# Oryza sativa DCD1 D-cysteine desulfhydrase 1, mitochondrial [Q6ZHE5]

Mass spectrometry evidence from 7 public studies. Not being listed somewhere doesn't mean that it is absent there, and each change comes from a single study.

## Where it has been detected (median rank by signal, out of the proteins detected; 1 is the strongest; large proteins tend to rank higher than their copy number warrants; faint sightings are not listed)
seedling — no. 500 of 4200 (1 study)
leaf — no. 440 of 2900 (5 studies, 350 to 850)
shoot — no. 840 of 4300 (1 study)
shoot (Oryza sativa with Rhizoctonia solani) — no. 880 of 4300 (1 study)
leaf (Oryza sativa with Magnaporthe oryzae) — no. 680 of 2300 (1 study)